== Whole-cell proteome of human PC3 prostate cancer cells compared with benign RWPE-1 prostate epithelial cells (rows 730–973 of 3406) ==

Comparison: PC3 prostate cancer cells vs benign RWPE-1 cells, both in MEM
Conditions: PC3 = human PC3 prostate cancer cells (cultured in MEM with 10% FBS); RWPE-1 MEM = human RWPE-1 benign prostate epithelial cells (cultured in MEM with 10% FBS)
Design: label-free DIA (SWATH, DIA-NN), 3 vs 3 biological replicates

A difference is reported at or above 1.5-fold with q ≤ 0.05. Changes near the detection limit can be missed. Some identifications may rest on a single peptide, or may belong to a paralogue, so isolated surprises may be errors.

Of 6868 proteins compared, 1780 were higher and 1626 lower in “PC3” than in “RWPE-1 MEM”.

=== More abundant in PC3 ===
TIA1: 4.2×, 3/3 agree, q=7e-07
PDIA5: 4.1×, 3/3 agree, q=8e-08
RAI14: 4.1×, 3/3 agree, q=1e-05
MYADM: 4.1×, 3/3 agree, q=1e-06
CDK6: 4.1×, 3/3 agree, q=3e-06
COX16: 4.1×, 3/3 agree, q=6e-07
CST3: 4.1×, 3/3 agree, q=5e-07
ELMO2: 4.1×, 3/3 agree, q=6e-07
PFN2: 4.1×, 3/3 agree, q=3e-07
RBCK1: 4.1×, 3/3 agree, q=6e-06
PCBD1: 4.1×, 3/3 agree, q=8e-07
MANF: 4.1×, 3/3 agree, q=1e-07
MICAL2: 4.1×, 3/3 agree, q=0.0002
CANT1: 4.1×, 3/3 agree, q=6e-07
SEC24C: 4×, 3/3 agree, q=7e-08
LRATD2: 4×, 3/3 agree, q=6e-08
CIP2A: 4×, 3/3 agree, q=9e-07
ICMT: 4×, 3/3 agree, q=2e-07
MBOAT7: 4×, 3/3 agree, q=6e-07
NPEPPS: 4×, 3/3 agree, q=4e-08
SRGAP3: 4×, 3/3 agree, q=9e-05
NUDCD3: 4×, 3/3 agree, q=6e-07
UBE2O: 4×, 3/3 agree, q=1e-07
ALDH3A1: 4×, 3/3 agree, q=1e-06
DOP1B: 3.9×, 3/3 agree, q=4e-06
PLEKHA2: 3.9×, 3/3 agree, q=0.0003
SLC20A1: 3.9×, 3/3 agree, q=3e-05
ITGB1: 3.9×, 3/3 agree, q=1e-06
RBM24: 3.9×, 3/3 agree, q=0.0002
AGR2: 3.9×, 3/3 agree, q=1e-06
METTL13: 3.9×, 3/3 agree, q=2e-07
FKBP9: 3.9×, 3/3 agree, q=1e-06
DLGAP5: 3.9×, 3/3 agree, q=5e-05
RPL18A: 3.9×, 3/3 agree, q=8e-07
SIAE: 3.9×, 3/3 agree, q=1e-05
SLC4A11: 3.8×, 3/3 agree, q=2e-06
ITPR1: 3.8×, 3/3 agree, q=0.005
SIPA1L1: 3.8×, 3/3 agree, q=3e-06
MSN: 3.8×, 3/3 agree, q=4e-07
PPP2R5B: 3.8×, 3/3 agree, q=6e-05
NRBF2: 3.8×, 3/3 agree, q=3e-06
SYTL1: 3.8×, 3/3 agree, q=3e-05
SYNJ2BP: 3.8×, 3/3 agree, q=4e-07
FAM120C: 3.8×, 3/3 agree, q=2e-05
PHC2: 3.8×, 3/3 agree, q=6e-07
FGF2: 3.8×, 3/3 agree, q=5e-06
ACOT1: 3.8×, 3/3 agree, q=7e-08
GPD1L: 3.8×, 3/3 agree, q=2e-07
ATP9A: 3.8×, 3/3 agree, q=1e-06
PBK: 3.7×, 3/3 agree, q=2e-06
PNPLA6: 3.7×, 3/3 agree, q=6e-07
GUK1: 3.7×, 3/3 agree, q=4e-07
ARFGAP3: 3.7×, 3/3 agree, q=3e-07
AIDA: 3.7×, 3/3 agree, q=3e-06
RETSAT: 3.7×, 3/3 agree, q=1e-07
C11orf68: 3.7×, 3/3 agree, q=1e-06
SCYL1: 3.7×, 3/3 agree, q=1e-07
ANLN: 3.7×, 3/3 agree, q=9e-07
CD151: 3.7×, 3/3 agree, q=7e-06
SMYD3: 3.6×, 3/3 agree, q=7e-07
FHOD1: 3.6×, 3/3 agree, q=9e-07
ASAP1: 3.6×, 3/3 agree, q=3e-06
TGFB1I1: 3.6×, 3/3 agree, q=2e-05
RPS6KA3: 3.6×, 3/3 agree, q=2e-07
PRKACA: 3.6×, 3/3 agree, q=6e-08
H1-0: 3.6×, 3/3 agree, q=1e-07
ITGA1: 3.6×, 3/3 agree, q=4e-06
UBE2Z: 3.6×, 3/3 agree, q=6e-08
NIPSNAP1: 3.6×, 3/3 agree, q=6e-08
FAM114A1: 3.6×, 3/3 agree, q=6e-07
PBXIP1: 3.6×, 3/3 agree, q=4e-07
MAP4K4: 3.6×, 3/3 agree, q=5e-06
NSF: 3.6×, 3/3 agree, q=1e-07
CHML: 3.5×, 3/3 agree, q=1e-05
LRRC59: 3.5×, 3/3 agree, q=2e-07
FAH: 3.5×, 3/3 agree, q=8e-07
RAB30: 3.5×, 3/3 agree, q=0.0003
SRD5A3: 3.5×, 3/3 agree, q=1e-05
ALDH1A3: 3.5×, 3/3 agree, q=4e-08
CEP170: 3.5×, 3/3 agree, q=1e-07
PLOD1: 3.5×, 3/3 agree, q=5e-08
DOCK5: 3.5×, 3/3 agree, q=5e-07
SRR: 3.5×, 3/3 agree, q=0.0002
DGAT1: 3.5×, 3/3 agree, q=4e-05
SERPINB1: 3.4×, 3/3 agree, q=7e-08
TFRC: 3.4×, 3/3 agree, q=4e-08
ALDH7A1: 3.4×, 3/3 agree, q=3e-07
RAD51AP1: 3.4×, 3/3 agree, q=0.005
L3HYPDH: 3.4×, 3/3 agree, q=5e-06
CDKN1C: 3.4×, 3/3 agree, q=0.0005
ATG7: 3.4×, 3/3 agree, q=3e-07
MAL2: 3.4×, 3/3 agree, q=2e-07
STAU1: 3.4×, 3/3 agree, q=6e-07
PAPSS2: 3.4×, 3/3 agree, q=9e-08
LARS2: 3.4×, 3/3 agree, q=3e-07
ITGA2: 3.4×, 3/3 agree, q=6e-07
LGMN: 3.4×, 3/3 agree, q=2e-05
PLCB4: 3.4×, 3/3 agree, q=0.003
RIPK2: 3.4×, 3/3 agree, q=1e-06
STAT2: 3.4×, 3/3 agree, q=1e-06
ADPRH: 3.3×, 3/3 agree, q=5e-05
KMT2C: 3.3×, 3/3 agree, q=6e-06
DAB2: 3.3×, 3/3 agree, q=0.0008
S100A13: 3.3×, 3/3 agree, q=7e-07
RHEB: 3.3×, 3/3 agree, q=7e-07
GLCCI1: 3.3×, 3/3 agree, q=0.0009
ME1: 3.3×, 3/3 agree, q=1e-06
ADISSP: 3.3×, 3/3 agree, q=1e-06
RAD18: 3.3×, 3/3 agree, q=0.007
GULP1: 3.3×, 3/3 agree, q=0.0001
SLC35B4: 3.3×, 3/3 agree, q=1e-05
TXNDC5: 3.3×, 3/3 agree, q=2e-07
SLC25A20: 3.3×, 3/3 agree, q=2e-07
CAPN2: 3.3×, 3/3 agree, q=8e-08
TBC1D24: 3.3×, 3/3 agree, q=1e-05
EMC9: 3.3×, 3/3 agree, q=9e-06
ARF4: 3.3×, 3/3 agree, q=2e-07
MLEC: 3.3×, 3/3 agree, q=3e-07
BLTP3A: 3.3×, 3/3 agree, q=0.003

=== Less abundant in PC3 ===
BAIAP2: 3.3×, 3/3 agree, q=2e-07
JPT2: 3.3×, 3/3 agree, q=2e-05
H2AC4/H2AC25/H2AC6: 3.3×, 3/3 agree, q=0.002
NLN: 3.3×, 3/3 agree, q=3e-06
MICU1: 3.3×, 3/3 agree, q=4e-07
ERBIN: 3.3×, 3/3 agree, q=2e-07
WAPL: 3.3×, 3/3 agree, q=2e-06
MCCC1: 3.3×, 3/3 agree, q=2e-07
FAF1: 3.3×, 3/3 agree, q=4e-07
DDX27: 3.3×, 3/3 agree, q=6e-07
FRA10AC1: 3.3×, 3/3 agree, q=4e-06
TIGAR: 3.2×, 3/3 agree, q=2e-07
MARCKS: 3.2×, 3/3 agree, q=7e-07
TMEM59: 3.2×, 3/3 agree, q=5e-07
NUCKS1: 3.2×, 3/3 agree, q=7e-05
STOML2: 3.2×, 3/3 agree, q=4e-07
MYO6: 3.2×, 3/3 agree, q=3e-07
IL18: 3.2×, 3/3 agree, q=2e-06
SMDT1: 3.2×, 3/3 agree, q=3e-06
NOL8: 3.2×, 3/3 agree, q=3e-06
OPTN: 3.2×, 3/3 agree, q=1e-06
TBC1D2: 3.2×, 2/2 agree, q=0.0005
SUPT16H: 3.2×, 3/3 agree, q=3e-07
SET: 3.2×, 3/3 agree, q=3e-06
SLC25A28: 3.2×, 2/2 agree, q=0.0003
EEF2K: 3.2×, 3/3 agree, q=2e-06
HELLS: 3.1×, 3/3 agree, q=6e-07
RAD50: 3.1×, 3/3 agree, q=2e-07
RNPS1: 3.1×, 3/3 agree, q=2e-07
CORO7: 3.1×, 3/3 agree, q=8e-07
TMA16: 3.1×, 3/3 agree, q=1e-06
MGST1: 3.1×, 3/3 agree, q=2e-07
TUT7: 3.1×, 3/3 agree, q=0.0001
SLC1A5: 3.1×, 3/3 agree, q=6e-07
TP53I11: 3.1×, 3/3 agree, q=5e-06
RREB1: 3.1×, 2/2 agree, q=0.003
ETV6: 3.1×, 3/3 agree, q=6e-05
DUSP11: 3.1×, 3/3 agree, q=4e-05
ATXN3: 3.1×, 3/3 agree, q=5e-07
FBXO2: 3.1×, 3/3 agree, q=3e-06
FTH1: 3.1×, 3/3 agree, q=1e-06
HTATIP2: 3.1×, 3/3 agree, q=9e-07
MPDU1: 3.1×, 3/3 agree, q=3e-07
MPLKIP: 3.1×, 2/2 agree, q=6e-05
SLC7A1: 3.1×, 3/3 agree, q=7e-07
WBP4: 3.1×, 2/2 agree, q=0.0005
HSPBAP1: 3.1×, 3/3 agree, q=0.0005
EXOSC5: 3.1×, 3/3 agree, q=2e-07
PCBD2: 3.1×, 3/3 agree, q=1e-05
MMUT: 3.1×, 3/3 agree, q=2e-07
NCBP1: 3×, 3/3 agree, q=8e-07
CDK11A: 3×, 2/2 agree, q=0.001
LCMT2: 3×, 3/3 agree, q=0.0001
SURF2: 3×, 3/3 agree, q=1e-05
PPP1R7: 3×, 3/3 agree, q=2e-06
PROCR: 3×, 3/3 agree, q=3e-06
HSPA4L: 3×, 3/3 agree, q=5e-07
CRYBG1: 3×, 3/3 agree, q=8e-07
TFAP2A: 3×, 3/3 agree, q=1e-05
BCCIP: 3×, 3/3 agree, q=1e-06
SDE2: 3×, 3/3 agree, q=5e-06
RBMXL1: 3×, 3/3 agree, q=6e-05
H4C1: 3×, 3/3 agree, q=4e-07
SERPINB2: 3×, 3/3 agree, q=0.0006
MMP14: 3×, 3/3 agree, q=9e-08
TLR3: 3×, 2/2 agree, q=0.02
UBL3: 3×, 2/2 agree, q=0.001
ERAP2: 3×, 3/3 agree, q=2e-06
NCBP2: 3×, 3/3 agree, q=5e-07
TLCD1: 3×, 2/2 agree, q=0.02
SLC35D1: 3×, 3/3 agree, q=0.0006
ZBTB43: 2.9×, 2/2 agree, q=0.003
CWC25: 2.9×, 2/2 agree, q=0.0001
HSPA1A/HSPA1B: 2.9×, 3/3 agree, q=7e-08
SSRP1: 2.9×, 3/3 agree, q=7e-07
SMNDC1: 2.9×, 3/3 agree, q=3e-07
BTAF1: 2.9×, 3/3 agree, q=1e-06
HNRNPA0: 2.9×, 3/3 agree, q=8e-07
SLC25A4: 2.9×, 3/3 agree, q=2e-06
ACAT2: 2.9×, 3/3 agree, q=1e-06
NUDT9: 2.9×, 3/3 agree, q=4e-06
EXOSC6: 2.9×, 3/3 agree, q=2e-07
MRM2: 2.9×, 3/3 agree, q=2e-06
SLC29A3: 2.9×, 3/3 agree, q=0.0004
VDAC1: 2.9×, 3/3 agree, q=7e-07
NUDT5: 2.9×, 3/3 agree, q=5e-06
LBR: 2.9×, 3/3 agree, q=2e-07
CDC42BPG: 2.9×, 2/2 agree, q=2e-05
CTBP2: 2.9×, 3/3 agree, q=3e-07
EXOSC4: 2.9×, 3/3 agree, q=3e-07
TNFAIP8: 2.9×, 3/3 agree, q=0.003
HSD17B8: 2.9×, 3/3 agree, q=1e-06
TOR1AIP2: 2.9×, 3/3 agree, q=8e-07
PTGR1: 2.9×, 3/3 agree, q=5e-07
QNG1: 2.9×, 3/3 agree, q=4e-07
GNAI3: 2.9×, 3/3 agree, q=1e-05
TSPYL1: 2.9×, 3/3 agree, q=3e-06
BAG3: 2.8×, 3/3 agree, q=4e-07
CASP7: 2.8×, 3/3 agree, q=4e-06
BCS1L: 2.8×, 3/3 agree, q=2e-06
EXOSC1: 2.8×, 3/3 agree, q=9e-07
FAHD1: 2.8×, 3/3 agree, q=3e-06
CLDN1: 2.8×, 3/3 agree, q=3e-05
NEK7: 2.8×, 3/3 agree, q=7e-07
RIPK4: 2.8×, 3/3 agree, q=7e-05
DDR1: 2.8×, 3/3 agree, q=2e-05
CDS1: 2.8×, 3/3 agree, q=2e-06
IDI1: 2.8×, 3/3 agree, q=2e-06
STAG1: 2.8×, 3/3 agree, q=0.0001
IL1RAP: 2.8×, 3/3 agree, q=0.005
CHAF1A: 2.8×, 2/2 agree, q=0.003
MGME1: 2.8×, 3/3 agree, q=4e-07
TRIM29: 2.8×, 2/2 agree, q=0.002
PLEKHA6: 2.8×, 3/3 agree, q=2e-05
GSTO1: 2.8×, 3/3 agree, q=6e-07
SARS2: 2.8×, 3/3 agree, q=6e-07
LIMCH1: 2.8×, 3/3 agree, q=3e-05
ACYP2: 2.8×, 3/3 agree, q=9e-06
LAMP1: 2.8×, 3/3 agree, q=3e-06

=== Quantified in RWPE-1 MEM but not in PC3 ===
AKR7A3: 3/3 replicates
PRODH: 3/3 replicates
CST6: 3/3 replicates
STON1: 3/3 replicates
NUDT7: 3/3 replicates
TFCP2L1: 3/3 replicates